## Proximity biotinylation by TurboID-tagged CRMPB in extracellular Toxoplasma gondii RH tachyzoites

CRMPB (TGGT1_292020) is one of two cysteine repeat modular proteins in Toxoplasma gondii, secretory-organelle proteins that are needed for host cell invasion and rhoptry secretion. Here CRMPB was fused at its C-terminus to TurboID, an engineered biotin ligase that tags proteins in its immediate vicinity. Extracellular RH tachyzoites were incubated in medium for 30 minutes, and the biotinylated proteins were captured on streptavidin beads. The comparison is against the untagged parental DiCre strain handled the same way.

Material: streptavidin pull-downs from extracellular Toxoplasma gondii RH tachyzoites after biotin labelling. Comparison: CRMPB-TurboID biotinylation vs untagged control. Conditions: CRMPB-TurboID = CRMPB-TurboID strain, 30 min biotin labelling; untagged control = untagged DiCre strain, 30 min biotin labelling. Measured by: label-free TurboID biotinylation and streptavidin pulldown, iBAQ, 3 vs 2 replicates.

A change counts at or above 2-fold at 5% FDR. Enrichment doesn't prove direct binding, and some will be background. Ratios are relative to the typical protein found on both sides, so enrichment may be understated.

Of 116 proteins tested, 11 were enriched.

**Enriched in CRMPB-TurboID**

| gene | protein | fold | q |
| --- | --- | --- | --- |
| TGGT1_292020 | GCC2 and GCC3 domain-containing protein | 680x | 0.0003 |
| TGGT1_239260 | Histone H4 | 9.3x | 0.01 |

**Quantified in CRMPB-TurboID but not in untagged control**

| gene | name | replicates detected |
| --- | --- | --- |
| TGGT1_232340 | Protein phosphatase 2C domain-containing protein | 3/3 |
| TGGT1_261080 | Kringle domain-containing protein | 3/3 |
| TGGT1_293180 | NADP-specific glutamate dehydrogenase | 3/3 |
| TGGT1_277910 | Thrombospondin type 1 domain-containing protein | 3/3 |
| TGGT1_247000 | Tetratricopeptide repeat-containing protein | 3/3 |
| TGGT1_244380 | Cactin | 3/3 |
| TGGT1_215380 | Uncharacterized protein | 3/3 |
| TGGT1_285500 | Transmembrane protein | 3/3 |
| TGGT1_238170 | Uncharacterized protein | 3/3 |

Besides the bait itself, the other cysteine repeat modular protein CRMPA (the Kringle domain-containing protein TGGT1_261080) and the thrombospondin type 1 domain-containing protein TSP1 are detected only with tagged CRMPB. Two putative membrane proteins, the tetratricopeptide repeat-containing TGGT1_247000 and the multi-pass transmembrane TGGT1_285500, are also detected only with tagged CRMPB, which points to a membrane-associated complex. Proximity labelling marks neighbours rather than proving direct binding, and nuclear proteins such as histone H4 and cactin are more likely background than true partners of a secreted protein.